ZMO0886 DUF192 domain-containing protein in Zymomonas mobilis

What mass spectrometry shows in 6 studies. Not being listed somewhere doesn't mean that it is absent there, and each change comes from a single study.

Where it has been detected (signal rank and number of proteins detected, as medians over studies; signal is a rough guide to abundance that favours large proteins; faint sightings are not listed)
- cultured cells | rank 740 of 1500 (6 studies, 600 to 760)

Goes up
- cell pellets of Zymomonas mobilis ZM4 expressing Caulobacter crescentus glycosyl hydrolase GH3 | cellobiose-adapted growth vs glucose growth | 2.3× (n=3)
- cell pellets of Zymomonas mobilis ZM4 expressing Caulobacter crescentus glycosyl hydrolase GH3 | sucrose-adapted growth vs glucose growth | 1.7× (n=3)
- Zymomonas mobilis ZM4 cultures grown anaerobically | 100% hydrolysate vs minimal medium | 2.1× (n=3)

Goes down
- Zymomonas mobilis ZM4 cultures in minimal glucose medium | oxygen exposure for 120 min vs anaerobic time zero | 1.9× (n=3)
- extracellular fraction (culture supernatant) of Zymomonas mobilis ZM4 expressing Caulobacter crescentus glycosyl hydrolase GH3 | cellobiose-adapted growth vs glucose growth | 4.7× (n=3)
- extracellular fraction (culture supernatant) of Zymomonas mobilis ZM4 expressing Caulobacter crescentus glycosyl hydrolase GH3 | sucrose-adapted growth vs glucose growth | 1.6× (n=3)
- Zymomonas mobilis ZM4 cultures grown anaerobically | 0.15 M isobutanol vs untreated minimal medium | 2.2× (n=4)